Title: ZEAMMB73_Zm00001d037681 (Vegetative storage protein 2), Zea mays [A0A1D6LZP8]

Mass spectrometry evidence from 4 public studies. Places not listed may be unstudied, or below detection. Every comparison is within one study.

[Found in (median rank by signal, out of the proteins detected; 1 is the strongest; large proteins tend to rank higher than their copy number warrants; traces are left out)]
- leaf (Zea mays with Bipolaris maydis) — no. 19 of 680 (1 study)
- leaf — no. 67 of 1700 (1 study)

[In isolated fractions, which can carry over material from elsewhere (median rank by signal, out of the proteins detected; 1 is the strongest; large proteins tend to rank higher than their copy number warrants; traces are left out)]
- leaf, depleted of abundant proteins — no. 210 of 2100 (1 study)

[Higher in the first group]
- live vs autoclaved Andropogon inoculum, both under drought — roots of greenhouse-grown maize plants inoculated with Andropogon virginicus soil rhizobiota — quantified only in drought, live (n=3)

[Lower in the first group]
- water stress vs well-watered — leaves of drought-sensitive popcorn inbred line L61 (Zea mays var. everta) — 1.8× (n=3)
- drought (10 days) vs well-watered, in inbred B73 — RuBisCO-depleted leaf extracts of maize inbred B73 — 2.2× (n=3)